# Compounds identified in a culture extract of Streptomyces sp. isolate M2_13

An extract of a Streptomyces isolate grown in culture was profiled by untargeted liquid chromatography with tandem mass spectrometry. Compounds were named by matching fragmentation spectra against reference libraries. Streptomyces are soil bacteria known for producing a wide range of specialised metabolites, including antibiotics and iron-scavenging siderophores.

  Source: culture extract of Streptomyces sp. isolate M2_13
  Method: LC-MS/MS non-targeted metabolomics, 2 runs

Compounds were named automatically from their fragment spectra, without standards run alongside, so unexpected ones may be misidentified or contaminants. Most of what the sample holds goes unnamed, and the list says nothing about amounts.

| Metabolite | Runs seen in |
| --- | --- |
| Anthranilic acid | 2/2 |
| Deferrioxamine E | 2/2 |
| N,N'-Diacetylcadaverine | 2/2 |

Deferrioxamine E (nocardamine) is a cyclic hydroxamate siderophore widely produced by Streptomyces to capture iron, and its biosynthesis starts from cadaverine, which fits the detection of N,N'-diacetylcadaverine. Anthranilic acid is an intermediate of tryptophan biosynthesis and a common bacterial metabolite. Identifications rest on spectral library matches alone, so they are putative.